**Lipids in sorted microglia from 8-month-old APP knock-in versus control mice (negative mode)**

Microglia were sorted from the brains of 8-month-old mice carrying an amyloid precursor protein (APP) knock-in, which models Alzheimer's disease amyloid pathology, and from age-matched mice without it. Both groups have intact Gpr34. Lipids were measured with a targeted negative-mode LC-MS/MS panel.

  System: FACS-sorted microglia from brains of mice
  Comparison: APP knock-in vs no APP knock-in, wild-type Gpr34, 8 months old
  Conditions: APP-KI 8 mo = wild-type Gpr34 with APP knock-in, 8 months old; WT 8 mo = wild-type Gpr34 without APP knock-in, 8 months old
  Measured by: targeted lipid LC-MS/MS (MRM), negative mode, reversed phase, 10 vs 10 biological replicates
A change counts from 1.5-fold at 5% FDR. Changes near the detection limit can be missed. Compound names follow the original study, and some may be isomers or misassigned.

Of 59 compounds compared, 8 were higher and 1 lower in “APP-KI 8 mo” than in “WT 8 mo”.

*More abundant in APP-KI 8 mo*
  GM3 d36:1	4.5×
  PG 18:1_18:1	2.6×
  Arachidonic acid	2×
  PS 16:0_20:4	1.8×
  PI 20:4_20:4	1.6×
  PS 16:0_18:1	1.6×
  PG 16:0_20:4	1.5×
  PG 16:0_18:1	1.5×

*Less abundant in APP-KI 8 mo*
  SHexCer 18:1;O2/24:0	1.5×

The ganglioside GM3 d36:1 shows the largest increase. Free arachidonic acid and several arachidonate-containing PS, PI and PG species are also higher. One sulfatide, a myelin-type lipid, is lower.